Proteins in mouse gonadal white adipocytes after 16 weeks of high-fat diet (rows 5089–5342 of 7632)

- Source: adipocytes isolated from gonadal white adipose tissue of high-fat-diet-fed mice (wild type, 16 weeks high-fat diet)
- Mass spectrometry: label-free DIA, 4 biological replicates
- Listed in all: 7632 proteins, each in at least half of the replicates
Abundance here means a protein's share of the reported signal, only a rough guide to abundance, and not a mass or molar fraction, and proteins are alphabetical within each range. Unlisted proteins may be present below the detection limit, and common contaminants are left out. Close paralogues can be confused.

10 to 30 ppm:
- Acbd6 – Acyl-CoA-binding domain-containing protein 6
- Acot4 – Peroxisomal succinyl-coenzyme A thioesterase
- Afg1l – AFG1-like ATPase
- Alg1 – Chitobiosyldiphosphodolichol beta-mannosyltransferase
- Anapc4 – Anaphase-promoting complex subunit 4
- Angptl4 – Angiopoietin-related protein 4
- Apobec1 – C->U-editing enzyme APOBEC-1
- Apod – Apolipoprotein D
- Bach1 – Transcription regulator protein BACH1
- Brd3 – Bromodomain-containing protein 3
- C9orf72 – Guanine nucleotide exchange factor C9orf72 homolog
- Ccdc12 – Coiled-coil domain-containing protein 12
- Cggbp1 – CGG triplet repeat-binding protein 1
- Chchd1 – Small ribosomal subunit protein mS37
- Chrac1 – Chromatin accessibility complex protein 1
- Cmtr1 – Cap-specific mRNA (nucleoside-2'-O-)-methyltransferase 1
- Cog6 – Conserved oligomeric Golgi complex subunit 6
- Coq10a – Coenzyme Q-binding protein COQ10 homolog B, mitochondrial
- Cpne8 – Copine-8
- Crnkl1 – Crooked neck-like protein 1
- Crtc1 – CREB-regulated transcription coactivator 1
- Cstf1 – Cleavage stimulation factor subunit 1
- Dnlz – DNL-type zinc finger protein
- Dnmt3a – DNA (cytosine-5)-methyltransferase 3A
- Fcgr4 – Low affinity immunoglobulin gamma Fc region receptor III-A
- Fetub – Fetuin-B
- Gbp6 – Guanylate-binding protein 6
- Htra3 – Serine protease HTRA3
- Ift22 – Intraflagellar transport protein 22 homolog
- Jak3 – Tyrosine-protein kinase JAK3
- Kctd5 – BTB/POZ domain-containing protein KCTD5
- Lage3 – EKC/KEOPS complex subunit Lage3
- Limch1 – LIM and calponin homology domains-containing protein 1
- Lmo7 – LIM domain only 7
- Lpcat2 – Lysophosphatidylcholine acyltransferase 2
- Lrmda – Leucine-rich melanocyte differentiation-associated protein
- Ly9 – T-lymphocyte surface antigen Ly-9
- Man1c1 – alpha-1,2-Mannosidase
- Map6 – Microtubule-associated protein 6
- Mast1 – Microtubule-associated serine/threonine-protein kinase 1
- Mcur1 – Mitochondrial calcium uniporter regulator 1
- Mgl2 – Macrophage galactose N-acetyl-galactosamine specific lectin 2
- Mknk1 – MAP kinase-interacting serine/threonine-protein kinase 1
- Mprip – Myosin phosphatase Rho-interacting protein
- Mrpl21 – Large ribosomal subunit protein bL21m
- Mtmr14 – Phosphatidylinositol-3,5-bisphosphate 3-phosphatase MTMR14
- Myo7a – Unconventional myosin-VIIa
- Ncbp2 – Nuclear cap-binding protein subunit 2
- Ndufaf7 – Protein arginine methyltransferase NDUFAF7, mitochondrial
- Nelfb – Negative elongation factor B
- Nod1 – Nucleotide-binding oligomerization domain-containing protein 1
- Parp12 – Protein mono-ADP-ribosyltransferase PARP12
- Pcif1 – mRNA (2'-O-methyladenosine-N(6)-)-methyltransferase
- Pex6 – Peroxisomal ATPase PEX6
- Plrg1 – Pleiotropic regulator 1
- Pnpla6 – Patatin-like phospholipase domain-containing protein 6
- Polr2g – DNA-directed RNA polymerase II subunit RPB7
- Ppil2 – RING-type E3 ubiquitin-protein ligase PPIL2
- Ppp4r3a – Serine/threonine-protein phosphatase 4 regulatory subunit 3A
- Raf1 – RAF proto-oncogene serine/threonine-protein kinase
- Rbbp5 – Retinoblastoma-binding protein 5
- Rbpj – Recombining binding protein suppressor of hairless
- Rpa1 – Replication protein A 70 kDa DNA-binding subunit
- Sars2 – Serine--tRNA ligase, mitochondrial
- Scarf1 – Scavenger receptor class F member 1
- Smim20 – Small integral membrane protein 20
- Sowahc – Ankyrin repeat domain-containing protein SOWAHC
- Strbp – Spermatid perinuclear RNA-binding protein
- Sulf1 – Extracellular sulfatase Sulf-1
- Tacc2 – Transforming acidic coiled-coil-containing protein 2
- Tcf25 – Ribosome quality control complex subunit TCF25
- Telo2 – Telomere length regulation protein TEL2 homolog
- Tmem143 – Transmembrane protein 143
- Tmem177 – Transmembrane protein 177
- Tsr1 – Pre-rRNA-processing protein TSR1 homolog
- Ttc27 – Tetratricopeptide repeat protein 27
- Txnip – Thioredoxin-interacting protein
- Wwc2 – Protein WWC2
- Xrcc1 – DNA repair protein XRCC1
- Xrn1 – 5'-3' exoribonuclease 1

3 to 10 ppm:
- 1810009A15Rik – RIKEN cDNA 1810009A15 gene
- Abca15 – ATP-binding cassette, sub-family A member 15
- Abca7 – ATP-binding cassette sub-family A member 7
- Afg2a – ATPase family gene 2 protein homolog A
- Ago3 – Protein argonaute-3
- Akr1c14 – 3-alpha-hydroxysteroid dehydrogenase type 1
- Alox5 – Polyunsaturated fatty acid 5-lipoxygenase
- Ap5b1 – AP-5 complex subunit beta-1
- Appl2 – DCC-interacting protein 13-beta
- Asah2 – Neutral ceramidase
- Ascc2 – Activating signal cointegrator 1 complex subunit 2
- Atg2a – Autophagy-related protein 2 homolog A
- Atpsckmt – ATP synthase subunit C lysine N-methyltransferase
- Bltp3a – Bridge-like lipid transfer protein family member 3A
- Brd4 – Bromodomain-containing protein 4
- Brix1 – Ribosome biogenesis protein BRX1 homolog
- C2cd2 – C2 domain-containing protein 2
- Ccdc80 – Coiled-coil domain-containing protein 80
- Cdc34 – Ubiquitin-conjugating enzyme E2 R1
- Chst14 – Carbohydrate sulfotransferase 14
- Cpsf3 – Cleavage and polyadenylation specificity factor subunit 3
- Crtc2 – CREB-regulated transcription coactivator 2
- Ctcf – Transcriptional repressor CTCF
- Ctr9 – RNA polymerase-associated protein CTR9 homolog
- Cyhr1
- Cyp4f13 – Cytochrome P450 CYP4F13
- Dnajc16 – DnaJ homolog subfamily C member 16
- Dock4 – Dedicator of cytokinesis protein 4
- Dock5 – Dedicator of cytokinesis protein 5
- Dph1 – 2-(3-amino-3-carboxypropyl)histidine synthase subunit 1
- Dut – Deoxyuridine 5'-triphosphate nucleotidohydrolase
- Ecscr – Endothelial cell-specific chemotaxis regulator
- Eef1akmt1 – EEF1A lysine methyltransferase 1
- Eif2b1 – Translation initiation factor eIF2B subunit alpha
- Eloa – Elongin-A
- Extl2 – Exostosin-like 2
- Fbxl8 – F-box/LRR-repeat protein 8
- Fhl2 – Four and a half LIM domains protein 2
- Fli1 – Friend leukemia integration 1 transcription factor
- Frrs1 – Ferric-chelate reductase 1
- Fxyd5 – FXYD domain-containing ion transport regulator 5
- Ganc – Neutral alpha-glucosidase C
- Gatb – Glutamyl-tRNA(Gln) amidotransferase subunit B, mitochondrial
- Ghr – Growth hormone receptor
- Gmpr – GMP reductase 1
- Gnptg – N-acetylglucosamine-1-phosphotransferase subunit gamma
- Gpld1 – Phosphatidylinositol-glycan-specific phospholipase D
- Grb14 – Growth factor receptor-bound protein 14
- Grk5 – G protein-coupled receptor kinase 5
- Gskip – GSK3B-interacting protein
- Gtf3c3 – General transcription factor IIIC, polypeptide 3
- Gucy1b1 – Guanylate cyclase soluble subunit beta-1
- Guf1 – Translation factor Guf1, mitochondrial
- Hdac6 – Protein deacetylase HDAC6
- Hexim1 – Protein HEXIM1
- Hif1an – Hypoxia-inducible factor 1-alpha inhibitor
- Ifit3 – Interferon-induced protein with tetratricopeptide repeats 3
- Ints7 – Integrator complex subunit 7
- Iqsec2 – IQ motif and SEC7 domain-containing protein 2
- Irgm2 – Immunity-related GTPase family M protein 2
- Kdm3b – Lysine-specific demethylase 3B
- Keap1 – Kelch-like ECH-associated protein 1
- Kidins220 – Kinase D-interacting substrate of 220 kDa
- Kif13a – Kinesin-like protein KIF13A
- Kifbp – KIF-binding protein
- Klhdc4 – Kelch domain-containing protein 4
- Kng2 – Kininogen 2
- Kyat1 – Kynurenine--oxoglutarate transaminase 1
- Lbh – Protein LBH
- Lyar – Cell growth-regulating nucleolar protein
- Mad2l1 – Mitotic spindle assembly checkpoint protein MAD2A
- Maged1 – Melanoma-associated antigen D1
- Mansc4 – MANSC domain-containing protein 4
- Map3k20 – Mitogen-activated protein kinase kinase kinase 20
- Mea1 – Male-enhanced antigen 1
- Meaf6 – Chromatin modification-related protein MEAF6
- Mertk – Tyrosine-protein kinase Mer
- Mfsd12 – Major facilitator superfamily domain-containing protein 12
- Micu2 – Calcium uptake protein 2, mitochondrial
- Mitf – Microphthalmia-associated transcription factor
- Mki67 – Proliferation marker protein Ki-67
- Mlst8 – Target of rapamycin complex subunit LST8
- Mmp19 – Matrix metalloproteinase-19
- Mr1 – Major histocompatibility complex class I-related protein 1
- Mras – Ras-related protein M-Ras
- Mrfap1 – MORF4 family-associated protein 1
- Mrpl44 – Large ribosomal subunit protein mL44
- Mrpl57 – Large ribosomal subunit protein mL63
- Muc5b – Mucin-2
- Nfib – Nuclear factor 1 B-type
- Nfix – Nuclear factor 1 X-type
- Nmes1 – Normal mucosa of esophagus-specific gene 1 protein
- Nmnat3 – Nicotinamide/nicotinic acid mononucleotide adenylyltransferase 3
- Nudt16l1 – Tudor-interacting repair regulator protein
- Pam – Peptidyl-glycine alpha-amidating monooxygenase
- Parg – Poly(ADP-ribose) glycohydrolase
- Pclo – Protein piccolo
- Pde6d – Retinal rod rhodopsin-sensitive cGMP 3',5'-cyclic phosphodiesterase subunit delta
- Pdgfrb – Platelet-derived growth factor receptor beta
- Peds1 – Plasmanylethanolamine desaturase 1
- Pex11g – Peroxisomal membrane protein 11C
- Pih1d1 – PIH1 domain-containing protein 1
- Pikfyve – 1-phosphatidylinositol 3-phosphate 5-kinase
- Pkig – cAMP-dependent protein kinase inhibitor gamma
- Pole3 – DNA polymerase epsilon subunit 3
- Ppfibp2 – Liprin-beta-2
- Prkce – Protein kinase C epsilon type
- Prkch – Protein kinase C eta type
- Prkcq – Protein kinase C theta type
- Prkd2 – Serine/threonine-protein kinase D2
- Prorp – Mitochondrial ribonuclease P catalytic subunit
- Prpf38a – Pre-mRNA-splicing factor 38A
- Prxl2c – Peroxiredoxin-like 2C
- Psen1 – Presenilin-1
- Q8C3W1 – Uncharacterized protein C1orf198 homolog
- R3hcc1l – Coiled-coil domain-containing protein R3HCC1L
- R3hdm1 – R3H domain containing 1
- Rasa2 – Ras GTPase-activating protein 2
- Rbm15 – RNA-binding protein 15
- Rbm7 – RNA-binding protein 7
- Rcl1 – RNA 3'-terminal phosphate cyclase-like protein
- Rel – Proto-oncogene c-Rel
- Rfk – Riboflavin kinase
- Rin3 – Ras and Rab interactor 3
- RO60 – RNA-binding protein Ro60
- Rpia – Ribose-5-phosphate isomerase
- Rpl7l1 – Large ribosomal subunit protein uL30-like 1
- Rrp7a – Ribosomal RNA-processing protein 7 homolog A
- Seh1l – Nucleoporin SEH1
- Selenon – Selenoprotein N
- Serpina6 – Corticosteroid-binding globulin
- Serpinf2 – Alpha-2-antiplasmin
- Sh3pxd2a – SH3 and PX domain-containing protein 2A
- Siglec15 – SIGLEC-I
- Slc11a2 – Natural resistance-associated macrophage protein 2
- Slc36a1 – Proton-coupled amino acid transporter 1
- Smc2 – Structural maintenance of chromosomes protein 2
- Snx11 – Sorting nexin-11
- Sorbs2 – Sorbin and SH3 domain-containing protein 2
- Sos1 – Son of sevenless homolog 1
- Spg11 – Spatacsin
- Stard9 – StAR-related lipid transfer protein 9
- Stn1 – CST complex subunit STN1
- Synpo – Synaptopodin
- Tango2 – Transport and Golgi organization 2 homolog
- Tgtp2 – T-cell-specific guanine nucleotide triphosphate-binding protein 2
- Thtpa – Thiamine-triphosphatase
- Tifa – TRAF-interacting protein with FHA domain-containing protein A
- Tm2d3 – TM2 domain-containing protein 3
- Tmem129 – E3 ubiquitin-protein ligase TM129
- Tmem131 – Transmembrane protein 131
- Tmem41b – Transmembrane protein 41B
- Tnfaip2 – Tumor necrosis factor alpha-induced protein 2
- Tpmt – Thiopurine S-methyltransferase
- Trir – Telomerase RNA component interacting RNase
- Trmt61a – tRNA (adenine(58)-N(1))-methyltransferase catalytic subunit TRMT61A
- Txnrd3 – Thioredoxin reductase 3
- Tysnd1 – Peroxisomal leader peptide-processing protease
- Ube2l6 – Ubiquitin/ISG15-conjugating enzyme E2 L6
- Unc13d – Protein unc-13 homolog D
- Usp25 – Ubiquitin carboxyl-terminal hydrolase 25
- Utp14a – U3 small nucleolar RNA-associated protein 14 homolog A
- Vezt – Vezatin
- Wars2 – Tryptophan--tRNA ligase, mitochondrial
- Wdr20 – WD repeat-containing protein 20
- Wdr45b – WD repeat domain phosphoinositide-interacting protein 3
- Wdr6 – tRNA (34-2'-O)-methyltransferase regulator WDR6
- Wwp1 – NEDD4-like E3 ubiquitin-protein ligase WWP1
- Wwp2 – NEDD4-like E3 ubiquitin-protein ligase WWP2
- Ythdc1 – YTH domain-containing protein 1
- Zc3h14 – Zinc finger CCCH domain-containing protein 14
- Zc3h4 – Zinc finger CCCH domain-containing protein 4
- Zfyve26 – Zinc finger FYVE domain-containing protein 26
- Zmiz1 – Zinc finger MIZ domain-containing protein 1